## MKRN2 – E3 ubiquitin-protein ligase makorin-2 in Homo sapiens [Q9H000] (entries 1 to 228 of 457)

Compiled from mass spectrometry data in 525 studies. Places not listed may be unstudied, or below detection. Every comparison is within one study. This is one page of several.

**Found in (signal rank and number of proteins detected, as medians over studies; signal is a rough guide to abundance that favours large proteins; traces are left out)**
- Flp-In 293 cells	rank 1800 of 7700 (1 study)
- luminal progenitor cells	rank 1600 of 5800 (1 study)
- H460 cells	rank 1700 of 6500 (1 study)
- Flp-In T-REx 293 cells	rank 2200 of 8300 (1 study)
- MCF7 and T47D cells	rank 2100 of 7400 (1 study)
- vertebra bone marrow	rank 1800 of 5400 (1 study)
- kidney organoids	rank 1400 of 3500 (1 study)
- U1 cells (Homo sapiens with Human immunodeficiency virus 1)	rank 2000 of 6400 (1 study)
- PEO1 cells	rank 2000 of 6300 (1 study)
- A431 cells	rank 2300 of 8000 (2 studies, 990 to 3600)
- IMR-90 cells	rank 2300 of 7500 (1 study)
- MOLT-4 cells	rank 2000 of 5600 (2 studies, 1600 to 2400)
- U937 cells	rank 2000 of 5800 (5 studies, 1700 to 2700)
- cancer-associated fibroblasts	rank 2200 of 6400 (1 study)
- urothelial cells	rank 2400 of 7500 (1 study)
- urothelial cells (Homo sapiens with BK polyomavirus)	rank 2400 of 7500 (1 study)
- MRC-5 cells (Homo sapiens with Simian adenovirus Y25 with Severe acute respiratory syndrome coronavirus 2)	rank 2200 of 5900 (1 study)
- TIG-3 cells	rank 2300 of 6700 (1 study)
- mammary epithelial and breast cancer cell lines	rank 1800 of 4300 (1 study)
- MUTZ-3 cells	rank 1800 of 4200 (1 study)
- renal proximal tubular epithelial cells	rank 2500 of 7500 (1 study)
- MDA-MB-415 cells	rank 1800 of 4000 (1 study)
- tumor pericytes	rank 2100 of 5600 (1 study)
- NCH82 cells	rank 1500 of 2600 (1 study)
- VL-17A cells	rank 2200 of 6100 (1 study)
- renal proximal tubular epithelial cells (Homo sapiens with BK polyomavirus)	rank 2500 of 7500 (1 study)
- MelJuSo cells	rank 2400 of 6700 (1 study)
- D283 Med cells	rank 2800 of 9600 (1 study)
- MRC-5 cells	rank 2300 of 5900 (1 study)
- fibroblasts (Homo sapiens with Human betaherpesvirus 5)	rank 2400 of 6900 (1 study)
- cholangiocytes	rank 2600 of 7500 (1 study)
- NCI-H1975 cells	rank 2600 of 7900 (1 study)
- A549 cells (Homo sapiens with Simian adenovirus Y25 with Severe acute respiratory syndrome coronavirus 2)	rank 2400 of 6400 (1 study)
- MO3.13 cells	rank 1700 of 3100 (1 study)
- interventricular septum	rank 2200 of 5400 (1 study)
- skeletal muscle	rank 2100 of 4900 (2 studies, 1400 to 2800)
- midbrain organoids	rank 2400 of 6300 (1 study)
- SK-MEL-147 cells	rank 2700 of 8000 (1 study)
- K029A cells	rank 2500 of 6600 (1 study)
- cultured adipocytes	rank 2400 of 6000 (1 study)
- hTERT RPE-1 cells	rank 2600 of 7100 (3 studies, 2400 to 3000)
- CD4+ T cells	rank 2700 of 7700 (2 studies, 2500 to 2900)
- HEK293 Flp-In cells	rank 2900 of 8400 (1 study)
- aortic smooth muscle cells	rank 2300 of 5300 (1 study)
- bone marrow mesenchymal stem cells	rank 2400 of 5500 (2 studies, 2200 to 2600)
- T-ALL cells	rank 2800 of 7500 (1 study)
- pelvis bone marrow	rank 2400 of 5500 (1 study)
- T-REx-293 cells	rank 2700 of 7100 (2 studies, 2700 to 2800)
- induced neurons	rank 2900 of 8000 (2 studies, 1500 to 4300)
- JHOC-5 cells	rank 2700 of 6900 (2 studies, 2100 to 3200)
- osteosarcoma cells	rank 2800 of 7100 (1 study)
- RC-K8 cells	rank 2900 of 7800 (1 study)
- BLM cells	rank 2900 of 7700 (1 study)
- blastocyst	rank 2500 of 5800 (1 study)
- LM2 cells	rank 2900 of 7400 (1 study)
- JJN-3 cells	rank 3100 of 8400 (1 study)
- K562 cells	rank 2600 of 6200 (20 studies, middle half 2100 to 3200)
- HEK293T cells	rank 2500 of 5700 (34 studies, middle half 2100 to 3000)
- U-87 MG cells	rank 3000 of 7900 (2 studies, 2700 to 3200)
- dermal fibroblasts	rank 2800 of 7100 (2 studies, 1900 to 3700)
- iPSC-derived dopaminergic neurons	rank 3200 of 8800 (1 study)
- EA.hy926 cells	rank 3000 of 7900 (2 studies, 2500 to 3500)
- germinal vesicle oocytes	rank 2600 of 6000 (1 study)
- HEK293 cells	rank 2900 of 7100 (29 studies, middle half 2600 to 3600)
- fibroblasts	rank 2800 of 6800 (3 studies, 2400 to 3700)
- iPSC-derived astrocytes	rank 2800 of 6900 (3 studies, 2700 to 3100)
- astrocytes	rank 2600 of 5600 (1 study)
- synovial membrane	rank 2900 of 7000 (1 study)
- 293T cells (Homo sapiens with Severe acute respiratory syndrome coronavirus 2)	rank 3000 of 7600 (1 study)
- 293T cells	rank 3000 of 7600 (1 study)
- Caki-1 cells	rank 2000 of 3400 (1 study)
- aortic endothelial cells	rank 3200 of 8600 (1 study)
- MDA-MB-231 cells	rank 2800 of 6400 (13 studies, middle half 1700 to 3900)
- glioma stem cells	rank 3200 of 8500 (2 studies, 2400 to 4000)
- MM6 cells	rank 2700 of 5900 (1 study)
- OV81.2 cells	rank 3000 of 7200 (1 study)
- LS180 cells	rank 3600 of 11000 (1 study)
- KM12 cells	rank 2900 of 6700 (1 study)
- cardiac endothelial cells	rank 3200 of 8400 (1 study)
- skull	rank 2000 of 3300 (1 study)
- skin fibroblasts	rank 2900 of 6800 (2 studies, 2700 to 3100)
- KMS-34 cells	rank 2400 of 4700 (1 study)
- OV231 cells	rank 3000 of 7200 (1 study)
- brain endothelial cells	rank 3300 of 8500 (1 study)
- iPSC-derived macrophages	rank 3000 of 7200 (2 studies, 2900 to 3200)
- dermal microvascular endothelial cells	rank 2900 of 6700 (2 studies, 2400 to 3400)
- coronary artery endothelial cells	rank 2500 of 4800 (2 studies, 1900 to 3000)
- mesenchymal stem cells	rank 3000 of 6900 (2 studies, 1900 to 4000)
- NCI-H1568 cells	rank 3000 of 7200 (1 study)
- PSN1 cells	rank 3400 of 8900 (1 study)
- UM-UC-3 cells	rank 2600 of 5200 (1 study)
- OCI-AML3 cells	rank 2600 of 5100 (2 studies, 1400 to 3700)
- exocrine pancreas	rank 3000 of 6700 (1 study)
- 1321N1 cells	rank 3800 of 11000 (1 study)
- astrocytes (Homo sapiens with Severe acute respiratory syndrome coronavirus 2)	rank 2700 of 5600 (1 study)
- colon cancer cells	rank 2900 of 6100 (1 study)
- brain microvascular endothelial cells	rank 2600 of 4900 (3 studies, 2500 to 3700)
- Jurkat cells	rank 3000 of 6800 (11 studies, middle half 2600 to 3500)
- liver endothelial cells	rank 3400 of 8400 (1 study)
- OCI cells	rank 2000 of 2900 (1 study)
- lymphoma cell lines	rank 3500 of 9100 (1 study)
- iPSC-derived neuronal cells	rank 3200 of 7600 (1 study)
- lung endothelial cells	rank 3400 of 8500 (1 study)
- NALM-6 cells	rank 3400 of 8100 (1 study)
- colorectal cancer organoids	rank 3000 of 6300 (2 studies, 2800 to 3100)
- HEL cells	rank 2800 of 5500 (1 study)
- DAOY cells	rank 3100 of 7000 (1 study)
- HL-60 cells	rank 2800 of 5500 (2 studies, 2000 to 3600)
- astrocytes (Homo sapiens with Human immunodeficiency virus 1 with Severe acute respiratory syndrome coronavirus 2)	rank 2800 of 5600 (1 study)
- glioblastoma cells	rank 3500 of 8700 (2 studies, 2100 to 4900)
- LPS141 cells	rank 3100 of 6600 (1 study)
- MFM223 and MDA-MB-231 cells	rank 3100 of 6900 (1 study)
- MEG-01 cells	rank 3200 of 7300 (2 studies, 3000 to 3400)
- blood outgrowth endothelial cells	rank 3500 of 8300 (1 study)
- OVCAR-8 cells	rank 3000 of 6300 (2 studies, 2900 to 3100)
- limbal epithelial stem cells	rank 2400 of 4100 (1 study)
- embryonic stem cells	rank 3700 of 9300 (2 studies, 3300 to 4000)
- SK-MEL-28 cells	rank 4000 of 11000 (1 study)
- QBI-293 cells	rank 3200 of 7000 (1 study)
- RKO cells	rank 3100 of 6700 (2 studies, 2600 to 3600)
- PC-3 cells	rank 3200 of 6900 (7 studies, 2100 to 3700)
- SK-OV-3 cells	rank 2700 of 4800 (3 studies, 2700 to 3100)
- left ventricle	rank 3000 of 6200 (3 studies, 2900 to 3400)
- giant cell tumor of bone cells	rank 3300 of 7000 (1 study)
- prefrontal cortex	rank 3600 of 8500 (1 study)
- liver	rank 2700 of 4800 (3 studies, 1800 to 2900)
- kidney endothelial cells	rank 3600 of 8500 (1 study)
- iPSC-derived astrocytes (Homo sapiens with JC polyomavirus)	rank 3400 of 7600 (1 study)
- SW1463 cells	rank 3600 of 8600 (1 study)
- osteoblasts	rank 3300 of 7100 (1 study)
- AML cells	rank 3100 of 6200 (2 studies, 2500 to 3600)
- cervical squamous cell carcinoma cells	rank 3100 of 6300 (1 study)
- BT-549 cells	rank 3300 of 7200 (2 studies, 2700 to 4000)
- endothelial colony forming cells	rank 3600 of 8300 (1 study)
- HFFF-TERT fibroblasts	rank 3300 of 6900 (2 studies, 3000 to 3500)
- NB1 cells	rank 3600 of 8300 (2 studies, 3300 to 4000)
- SUM159PT cells	rank 3200 of 6400 (3 studies, 1700 to 3600)
- HMy2.C1R cells	rank 3500 of 7700 (1 study)
- bone marrow plasma cells	rank 2500 of 3900 (1 study)
- skin organoid epidermis	rank 3400 of 7100 (1 study)
- THP-1 macrophages	rank 3200 of 6300 (2 studies, 3100 to 3300)
- myocardium	rank 3100 of 6000 (1 study)
- MM.1S cells	rank 3200 of 6400 (6 studies, 2800 to 4500)
- hippocampus	rank 2600 of 4100 (1 study)
- HFFF-TERT fibroblasts (Homo sapiens with Human betaherpesvirus 5)	rank 3400 of 7000 (2 studies, 2900 to 3800)
- pancreas	rank 3200 of 6400 (3 studies, 2900 to 3700)
- HAP1 cells	rank 3500 of 7100 (9 studies, middle half 3300 to 3800)
- hESC-derived organoids	rank 3500 of 7200 (1 study)
- fibroblasts (Homo sapiens with human cytomegalovirus)	rank 3300 of 6600 (1 study)
- HMC3 cells	rank 3700 of 8100 (2 studies, 3000 to 4300)
- pericytes	rank 3300 of 6500 (1 study)
- Huh7 cells (Homo sapiens with Severe acute respiratory syndrome coronavirus 2)	rank 3600 of 7600 (1 study)
- N/TERT-1 keratinocytes	rank 3400 of 6900 (1 study)
- kidney tubular epithelial cells	rank 4000 of 9200 (1 study)
- 2-cell embryo	rank 3200 of 6100 (1 study)
- cancer cell lines	rank 3400 of 6900 (2 studies, 3300 to 3600)
- SH-SY5Y cells	rank 3800 of 8400 (7 studies, 3600 to 4800)
- foreskin fibroblasts	rank 3500 of 7200 (1 study)
- esophagus	rank 3200 of 6000 (1 study)
- skull bone marrow	rank 2700 of 4300 (1 study)
- dental pulp stem cells	rank 2700 of 4400 (1 study)
- SNU-423 cells	rank 3400 of 6600 (1 study)
- microglia	rank 3600 of 7200 (1 study)
- A549-ACE2 cells (Homo sapiens with Severe acute respiratory syndrome coronavirus 2)	rank 3200 of 5700 (3 studies, 2900 to 3900)
- LP-1 cells	rank 3800 of 8100 (1 study)
- HCT116 cells	rank 3500 of 6700 (13 studies, middle half 3000 to 3900)
- Huh7 cells (Homo sapiens with MERS coronavirus)	rank 3500 of 6900 (1 study)
- OPM-2 cells	rank 3800 of 8100 (1 study)
- SNU-C5 cells (Homo sapiens with Escherichia coli)	rank 4000 of 9100 (1 study)
- iPSC-derived neurons	rank 3700 of 7600 (2 studies, 2800 to 4600)
- SNU-C5 cells	rank 3800 of 8000 (1 study)
- GAMG cells	rank 3500 of 7000 (2 studies, 3500 to 3600)
- Huh7 cells	rank 3700 of 7600 (7 studies, 2400 to 4300)
- Huh7 cells (Homo sapiens with SARS coronavirus)	rank 3400 of 6500 (1 study)
- U2OS cells	rank 3700 of 7500 (6 studies, 3100 to 6300)
- pelvis	rank 3100 of 5400 (1 study)
- A549-ACE2 cells	rank 3200 of 5700 (3 studies, 3000 to 3800)
- OECM-1 cells	rank 3500 of 6700 (1 study)
- MDA-MB-468 cells	rank 4000 of 8800 (2 studies, 3800 to 4200)
- OCI-Ly1 cells	rank 3800 of 7900 (1 study)
- right atrium	rank 3100 of 5200 (2 studies, 2500 to 3700)
- SCaBER cells	rank 3100 of 5400 (1 study)
- anterior lens capsule	rank 3200 of 5500 (1 study)
- KG-1 cells	rank 3300 of 6000 (1 study)
- SEM cells	rank 3900 of 8100 (1 study)
- MD55A3 cells	rank 3800 of 7700 (1 study)
- A375 cells	rank 3700 of 7400 (6 studies, 3300 to 4200)
- MCF7 cells	rank 3500 of 6900 (13 studies, middle half 2700 to 4000)
- RS4;11 cells	rank 3300 of 5800 (1 study)
- fibroblasts (Homo sapiens with Murine respirovirus)	rank 3700 of 7300 (1 study)
- SaOS-2 cells	rank 3200 of 5400 (2 studies, 2600 to 3700)
- NCI-H292 cells	rank 3300 of 6000 (1 study)
- hepatocytes	rank 3100 of 5200 (1 study)
- pancreatic tumor	rank 3900 of 8200 (2 studies, 3700 to 4200)
- proximal tubular epithelial cells	rank 3500 of 6400 (1 study)
- Mono-Mac-6 cells	rank 3400 of 6000 (1 study)
- PL-21 cells	rank 3300 of 5700 (1 study)
- skin	rank 3200 of 5300 (2 studies, 2900 to 3500)
- A1847 cells	rank 2900 of 4400 (1 study)
- NCI-H929 cells	rank 4000 of 8500 (1 study)
- H1299 cells	rank 3800 of 7500 (2 studies, 2900 to 4700)
- ovarian clear cell carcinoma cells	rank 3400 of 6100 (1 study)
- THP-1 cells	rank 3400 of 6100 (6 studies, 1900 to 3900)
- SW620 cells	rank 3600 of 6800 (3 studies, 2900 to 3700)
- TEX cells	rank 3600 of 6800 (1 study)
- A549-hACE2 cells (Homo sapiens with Severe acute respiratory syndrome coronavirus 2)	rank 3600 of 6700 (1 study)
- SIG-M5 cells	rank 3400 of 5800 (1 study)
- HaCaT cells (Homo sapiens with Human alphaherpesvirus 1)	rank 3600 of 6600 (1 study)
- articular chondrocytes	rank 3800 of 7200 (1 study)
- KM12SM cells	rank 3700 of 6700 (1 study)
- A549-hACE2 cells	rank 3700 of 6700 (1 study)
- pleura	rank 3300 of 5500 (1 study)
- GSC456 glioblastoma stem cells	rank 3800 of 7000 (1 study)
- A673 cells	rank 3600 of 6300 (1 study)
- pancreatic cancer cells	rank 3800 of 7000 (2 studies, 3200 to 4400)
- Huh7 xenograft tumor (Homo sapiens with Mus musculus)	rank 3000 of 4400 (1 study)
- iPSC-derived cardiomyocytes	rank 4200 of 8800 (2 studies, 2800 to 5700)
- OCI-AML2 cells	rank 3000 of 4400 (1 study)
- AC16 cells (Homo sapiens with Severe acute respiratory syndrome coronavirus 2)	rank 3000 of 4400 (1 study)
- THP-1 macrophages (Homo sapiens with Vaccinia virus)	rank 3800 of 7200 (1 study)
- primary hepatocytes	rank 3300 of 5400 (2 studies, 3200 to 3400)
- pericytes (Homo sapiens with Severe acute respiratory syndrome coronavirus 2)	rank 3600 of 6500 (1 study)
- BT-20 cells	rank 4100 of 8100 (1 study)
- pericytes (Homo sapiens with Human immunodeficiency virus 1 with Severe acute respiratory syndrome coronavirus 2)	rank 3700 of 6500 (1 study)
- bronchial epithelial cells	rank 3400 of 5500 (1 study)
- SW480 cells	rank 4000 of 7900 (5 studies, 2500 to 4300)
- OVCAR-3 cells	rank 4200 of 8700 (2 studies, 2300 to 6100)
- mesangial cells	rank 3800 of 6800 (1 study)